## ICE2 – Little elongation complex subunit 2, Homo sapiens [Q659A1]

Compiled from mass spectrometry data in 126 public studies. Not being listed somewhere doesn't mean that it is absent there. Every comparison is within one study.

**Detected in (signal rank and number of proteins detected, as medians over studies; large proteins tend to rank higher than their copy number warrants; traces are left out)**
* soleus muscle: no. 970 of 5800 (1 study)
* bone marrow mesenchymal stem cells: no. 1900 of 7100 (1 study)
* A549-ACE2 cells: no. 1900 of 6300 (1 study)
* A549-ACE2 cells (Homo sapiens with Severe acute respiratory syndrome coronavirus 2): no. 1900 of 6300 (1 study)
* SW1990 cells: no. 2000 of 7000 (1 study)
* giant cell tumor of bone cells: no. 2300 of 7000 (1 study)
* osteosarcoma cells: no. 2400 of 7100 (1 study)
* OCI-Ly1 cells: no. 2600 of 7900 (1 study)
* osteoblasts: no. 2800 of 7100 (1 study)
* fibroblasts: no. 2900 of 7600 (1 study)
* HaCaT cells: no. 2800 of 6600 (1 study)
* JJN-3 cells: no. 3300 of 8400 (1 study)
* Hs 578T cells: no. 2700 of 5500 (1 study)
* A549 cells (Homo sapiens with Simian adenovirus Y25 with Severe acute respiratory syndrome coronavirus 2): no. 2900 of 6400 (1 study)
* KBM-7 cells: no. 3200 of 7500 (1 study)
* NCI-H929 cells: no. 3500 of 8500 (1 study)
* HaCaT cells (Homo sapiens with Human alphaherpesvirus 1): no. 3100 of 6600 (1 study)
* Flp-In T-REx 293 cells: no. 3800 of 8300 (1 study)
* U937 cells: no. 3000 of 5200 (2 studies, 1900 to 4100)
* urothelial cells: no. 3600 of 7500 (1 study)
* HT-29 cells: no. 3400 of 6800 (1 study)
* BT-474 cells: no. 3100 of 5600 (1 study)
* urothelial cells (Homo sapiens with BK polyomavirus): no. 3700 of 7500 (1 study)
* renal proximal tubular epithelial cells (Homo sapiens with BK polyomavirus): no. 3700 of 7500 (1 study)
* MFM223 and MDA-MB-231 cells: no. 3600 of 6900 (1 study)
* renal proximal tubular epithelial cells: no. 3800 of 7500 (1 study)
* D283 Med cells: no. 4300 of 9600 (1 study)
* CD4+ T cells: no. 3900 of 7700 (1 study)
* MDA-MB-231-LM2 cells: no. 3400 of 5600 (1 study)
* SUM159PT cells: no. 3600 of 6400 (2 studies, 3500 to 3700)
* KYSE-270 cells: no. 4200 of 8300 (1 study)
* MM.1S cells: no. 4200 of 8300 (1 study)
* MDA-MB-231 cells: no. 3500 of 5700 (3 studies, 3200 to 6500)
* MCF10A cells: no. 3500 of 5600 (1 study)
* T47D cells: no. 3500 of 5600 (1 study)
* HAP1 cells: no. 4300 of 7900 (4 studies, 3300 to 4900)
* SK-BR-3 cells: no. 3600 of 5600 (1 study)
* A549 cells (Homo sapiens with Human adenovirus C serotype 5): no. 3700 of 5600 (1 study)
* embryonic stem cells: no. 4700 of 9000 (3 studies, 4100 to 5200)
* MCF7 cells: no. 4200 of 7000 (2 studies, 2900 to 5500)
* A673 cells: no. 4000 of 6300 (1 study)
* stem cell-derived cerebral organoids: no. 3800 of 5600 (1 study)
* cervical squamous cell carcinoma cells: no. 4100 of 6300 (1 study)
* NALM-6 cells: no. 4600 of 8100 (1 study)
* Huh7 cells: no. 5400 of 11000 (1 study)
* OV81.2 cells: no. 4400 of 7200 (1 study)
* RC-K8 cells: no. 4600 of 7800 (1 study)
* GP2d cells: no. 4300 of 6700 (1 study)
* BT-20 cells: no. 4800 of 8100 (1 study)
* HEK293 cells: no. 5000 of 8800 (6 studies, 3700 to 6200)
* embryoid bodies: no. 4600 of 7200 (1 study)
* A549 cells: no. 4600 of 7400 (6 studies, 2800 to 6300)
* U2OS cells: no. 4600 of 7300 (2 studies, 4300 to 4900)
* OV231 cells: no. 4600 of 7200 (1 study)
* MDA-MB-468 cells: no. 4900 of 8200 (2 studies, 3300 to 6500)
* A549 cells (Homo sapiens with Influenza A virus): no. 5100 of 8800 (2 studies, 4300 to 6000)
* HCT116 cells: no. 5000 of 8400 (4 studies, 4300 to 5300)
* A375 cells: no. 5200 of 9000 (1 study)
* Jurkat cells: no. 4900 of 7700 (3 studies, 2500 to 6100)
* induced pluripotent stem cells: no. 4700 of 7300 (5 studies, 3800 to 5100)
* MEL202 R625G-DEG cells: no. 4900 of 7900 (1 study)
* cultured breast cell line: no. 4700 of 6900 (1 study)
* K562 cells: no. 5000 of 8100 (5 studies, 1600 to 5800)
* SEM cells: no. 5100 of 8100 (1 study)
* PANC-1 cells: no. 5000 of 7800 (3 studies, 3100 to 5800)
* T-ALL cells: no. 4900 of 7500 (1 study)
* SH-SY5Y cells: no. 5500 of 9400 (4 studies, 5000 to 6700)
* Ishikawa cells: no. 4700 of 6800 (1 study)
* HEK293T cells: no. 5100 of 8000 (10 studies, middle half 3900 to 5800)
* SNU-C5 cells: no. 5300 of 8000 (1 study)
* SNU-C5 cells (Homo sapiens with Escherichia coli): no. 5700 of 9100 (1 study)
* 1321N1 cells: no. 6200 of 11000 (1 study)
* Flp-In 293 cells: no. 5200 of 7700 (1 study)
* trophectoderm-like cells: no. 5700 of 8600 (1 study)
* NCI-H2030 cells: no. 5400 of 7900 (1 study)
* prostate cancer cells: no. 6100 of 9600 (1 study)
* OVCAR-3 cells: no. 5800 of 8700 (2 studies, 4900 to 6700)
* HEK293 Flp-In cells: no. 5800 of 8400 (1 study)
* MAST109 cells: no. 5900 of 8700 (1 study)
* PSN1 cells: no. 6000 of 8900 (1 study)
* foreskin fibroblasts: no. 6000 of 9000 (1 study)
* T-REx-293 cells: no. 6000 of 8900 (1 study)
* Mast97 cells: no. 6000 of 8700 (1 study)
* lymphoma cell lines: no. 6200 of 9100 (1 study)
* PC-3 cells: no. 6300 of 9000 (1 study)
* iPSC-derived cardiomyocytes: no. 7100 of 11000 (1 study)
* SK-MEL-28 cells: no. 7400 of 11000 (1 study)

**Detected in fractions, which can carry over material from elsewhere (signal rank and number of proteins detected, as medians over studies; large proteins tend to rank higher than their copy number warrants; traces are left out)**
* T47D cells, mitochondria: no. 360 of 2100 (1 study)
* HEK293F cells, nucleus: no. 1500 of 5100 (1 study)

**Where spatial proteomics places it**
* nucleus: NCI-H1568 cells, NCI-H2009 cells, Flp-In 293 cells

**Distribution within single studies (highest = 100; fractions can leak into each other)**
* KYSE-270 cells 100, COR-L24 cells 11, SU.86.86 cells 6
* SW1990 cells 100, PANC-1 cells 27, MIA PaCa-2 cells 15, AsPC-1 cells 12, down to HPAC cells 2
* T47D cells mitochondria 100, MDA-MB-231 cells mitochondria 5, MCF-12F cells mitochondria 4

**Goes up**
* chronic heat stress 39 °C for 1 day vs 37 °C, wild type, in human HEK293T cells: 1.7× (n=3)
* chronic heat stress 39 °C for 4 days vs 37 °C, wild type, in human HEK293T cells: 1.6× (n=3)
* large cell neuroendocrine carcinoma vs adenocarcinoma, in early-stage non-small cell lung cancer tumours: 1.3× (n=10)
* tamoxifen-resistant (TAMR) cells with 4-hydroxytamoxifen vs parental cells in normal medium, in human MCF7 breast cancer cells: 1.6× (n=3)
* H2O2 (60 min) vs untreated, in chromatin fraction of human U2OS cells: 1.9× (n=4)

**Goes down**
* cortical organoids (IDMA medium) vs undifferentiated iPSCs, in 10-week cortical organoids differentiated from human induced pluripotent stem cells vs human induced pluripotent stem cells (UCLiOO017-A-1 line): quantified only in iPSC (n=3)
* gefitinib-resistant HCC827/GR vs parental HCC827, in human HCC827 lung adenocarcinoma cells: quantified only in HCC827 parental (n=3)
* CC-885 (1 µM, 24 h) vs DMSO, in human HEK293 cells: 1.4× (n=3)
* induced hepatocytes vs iPSCs, both control, in induced hepatocytes differentiated from human iPSCs in culture vs human induced pluripotent stem cells: 2× (n=5)
* day 1 vs day 0 of neuronal differentiation, in H9 human embryonic stem cells differentiating into induced neurons by NGN2 induction: 1.4× (n=2)
* day 2 vs day 0 of neuronal differentiation, in H9 human embryonic stem cells differentiating into induced neurons by NGN2 induction: 1.7× (n=2)
* day 4 vs day 0 of neuronal differentiation, in H9 human embryonic stem cells differentiating into induced neurons by NGN2 induction: 1.9× (n=2)
* day 6 vs day 0 of neuronal differentiation, in H9 human embryonic stem cells differentiating into induced neurons by NGN2 induction: 2.2× (n=2); this study has 3 more such comparisons
* day 14 of neuronal induction vs undifferentiated iPSCs, in human iPSC-derived cells carrying doxycycline-inducible NGN2, cultured feeder-free: 2.2× (n=3)
* iPSC-derived endothelial cells (day 21) vs undifferentiated iPSCs, in human iPSC-derived endothelial cells vs human induced pluripotent stem cells: 2.5× (n=3)
* day 17 of differentiation vs day 0, in human induced pluripotent stem cells differentiated into keratinocytes in culture: 2.3× (n=5)
* day 3 of neuronal differentiation vs undifferentiated iPSCs, in human KOLF2.1J iPSCs differentiated into neurons in culture: 1.5× (n=5)
* day 7 of neuronal differentiation vs undifferentiated iPSCs, in human KOLF2.1J iPSCs differentiated into neurons in culture: 2.7× (n=5)
* day 10 of neuronal differentiation vs undifferentiated iPSCs, in human KOLF2.1J iPSCs differentiated into neurons in culture: 5.6× (n=5)
* day 21 of neuronal differentiation vs undifferentiated iPSCs, in human KOLF2.1J iPSCs differentiated into neurons in culture: 2.7× (n=5)
* day 4 of differentiation vs day 0 iPSCs, in human Ff-I01 iPSCs differentiated into hepatocyte-like cells in 2D culture: 1.8× (n=2)
* day 11 of differentiation vs day 0 iPSCs, in human Ff-I01 iPSCs differentiated into hepatocyte-like cells in 2D culture: 1.7× (n=3)
* day 13 of differentiation vs day 0 iPSCs, in human Ff-I01 iPSCs differentiated into hepatocyte-like cells in 2D culture: 1.8× (n=3)
* compound T (48 h) vs DMSO, in human LNCaP cells: 1.6× (n=3)
* palbociclib (7 days) vs DMSO, in serum-containing medium, in human MDA-MB-231 breast cancer cells: 1.6× (n=2)
* palbociclib (7 days) vs DMSO, serum-free medium for the last 24 h, in human MDA-MB-231 breast cancer cells: 1.4× (n=3)
* CD44 siRNA knockdown vs control, in human MDA-MB-468 breast cancer cells: 1.3× (n=3)
* E14 (1 µM, 18 h) vs DMSO, in human MM.1S multiple myeloma cells: 1.5× (n=4)
* RMC-7977 (168 h) vs DMSO, in human PANC-1 pancreatic cancer cells: 1.9× (n=3)
* hypoxia vs normoxia, both at pH 6.4, in human SW1222 colorectal cancer cells: 2× (n=3)
* acidic pH 6.4 vs pH 7.4, both in hypoxia, in human SW1222 colorectal cancer cells: 1.6× (n=3)

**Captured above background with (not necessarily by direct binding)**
* p62 pull-down vs IgG control, untreated cells, in anti-p62 immunoprecipitates from human A549 cells vs IgG control immunoprecipitates from human A549 cells: 4× (n=4)
* RAF1 catalytic domain-TurboID vs GFP-TurboID, both in full medium, in streptavidin pull-downs of biotinylated proteins from human cells with doxycycline-inducible TurboID fusions: 2.4× (n=3)
* RAF1 catalytic domain-TurboID vs GFP-TurboID, both serum starved for 20 h, in streptavidin pull-downs of biotinylated proteins from human cells with doxycycline-inducible TurboID fusions: 2.9× (n=3)
* RAF1 catalytic domain-TurboID vs GFP-TurboID, both amino acid starved for 30 min, in streptavidin pull-downs of biotinylated proteins from human cells with doxycycline-inducible TurboID fusions: 2.6× (n=3)
* BirA*-CAPAM pull-down vs BirA* alone, in streptavidin BioID pull-downs from human HEK293 T-REx Flp-In cells: 2.1× (n=3)
* BirA*-CAPAM pull-down vs NLS-BirA*, in streptavidin BioID pull-downs from human HEK293 T-REx Flp-In cells: 2.2× (n=3)
* INTS10 pull-down vs GFP control, in tandem affinity purifications from human HEK Flp-In cells: quantified only in INTS10 bait (n=4)
* INTS13 C-terminal deletion pull-down vs GFP control, normal growth, in tandem affinity purifications from human HEK Flp-In cells: quantified only in INTS13 normal (n=4)
* INTS13 C-terminal deletion pull-down vs GFP control, glucose starvation, in tandem affinity purifications from human HEK Flp-In cells: 52× (n=4)
* INTS13 C-terminal deletion pull-down vs GFP control, EGF stimulation, in tandem affinity purifications from human HEK Flp-In cells: quantified only in INTS13 EGF (n=4)
* INTS13 C-terminal deletion pull-down vs GFP control, heat stress, in tandem affinity purifications from human HEK Flp-In cells: quantified only in INTS13 heat (n=4)
* tLT330-BirA*Flag pull-down vs BirA*Flag alone, in streptavidin pull-downs from human HEK293 cells: 3.6× (n=3)
* TRMT112-BirA* pull-down vs BirA* alone, in BioID streptavidin pull-downs from human HEK293T cells: 4× (n=5)
* NS5 BioID vs negative control, in BioID proximity-labelled proteins from human T-REx HEK293 cells: 10× (n=4)
* TurboID-PML wild type vs TurboID alone, in streptavidin pull-downs from human U2OS cell lines stably expressing TurboID constructs: quantified only in PML WT (n=3)

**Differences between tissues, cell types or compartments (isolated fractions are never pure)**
* nucleus vs cytosol, resting cells, in Homo sapiens CD4+ T cells: 2.7× higher (n=3)
* nuclear fraction vs cytoplasmic fraction, in Homo sapiens HEK293F cells: quantified only in nucleus input (n=4)
* HLE cells vs PH5CH hepatocytes, in Homo sapiens: 6.9× lower (n=3)
* HT-29 cells vs iPSCs, in Homo sapiens: 1.5× lower (n=3)

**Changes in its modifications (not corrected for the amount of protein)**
* S17 phosphorylation (Q659A1): 30 min anti-IgM stimulation vs unstimulated, both with DMSO solvent, in human BL-2 Burkitt lymphoma cells: 1.4× higher (n=2)
* S17 phosphorylation (Q659A1): 10% serum (10 min) vs untreated, in human cardiac myocytes (HCM) in culture: 1.8× higher (n=4)
* S17 phosphorylation (Q659A1): 10% serum (10 min) vs untreated, in human ML-1 cells: 1.6× higher (n=4)
* S326 phosphorylation (Q659A1): DYRK1A(WT)-SFB overexpression vs parental, in human RPE-1 retinal pigment epithelial cells: 1.7× lower (n=4)
* S326 phosphorylation (Q659A1): kinase-dead DYRK1A(K188R)-SFB vs wild-type DYRK1A-SFB overexpression, in human RPE-1 retinal pigment epithelial cells: 2.3× higher (n=4)
* S416 phosphorylation (Q659A1): 10% serum (10 min) vs untreated, in human BT-474 cells: 1.9× lower (n=4)
* S418 phosphorylation (Q659A1): LB-100 (4 µM, 12 h) vs untreated, in human SW-480 colorectal adenocarcinoma cells: 1.8× lower (n=4)
* S455 phosphorylation (Q659A1): DYRK1A(WT)-SFB overexpression vs parental, in human RPE-1 retinal pigment epithelial cells: 1.5× higher (n=4)
* S455 phosphorylation (Q659A1): kinase-dead DYRK1A(K188R)-SFB vs wild-type DYRK1A-SFB overexpression, in human RPE-1 retinal pigment epithelial cells: 1.8× lower (n=4)
* S457 phosphorylation (Q659A1): vvDD-IL2 vaccinia virus infection vs mock, in human PANC-1 pancreatic carcinoma cells: 1.6× higher (n=4)
* S519 phosphorylation (Q659A1): 10% serum (10 min) vs untreated, in human HepG2 cells: 2.5× higher (n=4)
* S601 phosphorylation (Q659A1): 10% serum (10 min) vs untreated, in human DLD-1 cells: 45× lower (n=4)
* S601 phosphorylation (Q659A1): 10% serum (10 min) vs untreated, in human ML-1 cells: 19× lower (n=4)
* S605 phosphorylation (Q659A1): 10% serum (10 min) vs untreated, in human cardiac myocytes (HCM) in culture: 6.9× lower (n=4)
* S605 phosphorylation (Q659A1): cisplatin for 24 h vs untreated, V5 control cells, in human OVCAR5 ovarian cancer cells: 2.4× higher (n=4)
* S605 phosphorylation (Q659A1): cisplatin for 24 h vs untreated, V5-CT45 cells, in human OVCAR5 ovarian cancer cells: 2.5× higher (n=4)